## Plasma metabolites in COVID-19 convalescents with rapidly faded antibodies compared with healthy adults

People recovering from COVID-19 gave fasting plasma 60 to 100 days after symptom onset. The ones compared here had already become negative by ELISA for IgG against the SARS-CoV-2 receptor-binding domain, meaning their antibody response faded quickly. Their plasma was compared with that of healthy adults, using a targeted LC-MS/MS panel with absolute quantification.

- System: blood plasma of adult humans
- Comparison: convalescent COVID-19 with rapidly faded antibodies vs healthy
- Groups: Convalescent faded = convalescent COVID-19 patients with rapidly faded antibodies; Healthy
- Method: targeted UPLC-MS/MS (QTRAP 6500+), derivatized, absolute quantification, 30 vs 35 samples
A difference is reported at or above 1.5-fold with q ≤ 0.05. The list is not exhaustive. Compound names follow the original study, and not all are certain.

Of 181 compounds tested, 5 were higher and 7 lower in “Convalescent faded” than in “Healthy”.

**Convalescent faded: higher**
- Glycyl-proline — 5.1-fold, 30/30 agree
- AMP — 2.7-fold, 29/30 agree
- Xylulose — 2.4-fold, 29/30 agree
- Ribulose — 2.2-fold, 28/30 agree
- Margaric acid — 1.7-fold, 24/29 agree

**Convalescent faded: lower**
- Shikimic acid — 3.4-fold, 24/29 agree
- CAR 18:1 — 2.2-fold, 29/30 agree
- CAR 18:2 — 2.2-fold, 28/30 agree
- CAR 18:0 — 2.2-fold, 29/30 agree
- 3-Indolepropionic acid — 2-fold, 23/30 agree
- Methylmalonic acid — 1.6-fold, 23/30 agree
- alpha-Linolenic acid — 1.5-fold, 24/30 agree

Glycyl-proline, a collagen-derived dipeptide, shows the largest rise, about five-fold. The long-chain acylcarnitines CAR 18:0, 18:1 and 18:2 are all about two-fold lower, and the pentose sugars xylulose and ribulose are higher. Higher AMP in plasma can also come from blood cells damaged during collection, and the patient and healthy groups may differ in factors other than infection.